Title: Protein FAM209B (FAM209B), Homo sapiens [Q5JX69]

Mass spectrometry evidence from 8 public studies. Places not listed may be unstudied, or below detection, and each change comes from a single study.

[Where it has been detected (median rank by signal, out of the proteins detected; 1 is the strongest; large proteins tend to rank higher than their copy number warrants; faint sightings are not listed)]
* sperm — no. 61 of 2600 (7 studies, 45 to 2400)
* semen — no. 420 of 1800 (1 study)
* testis — no. 1800 of 5700 (1 study)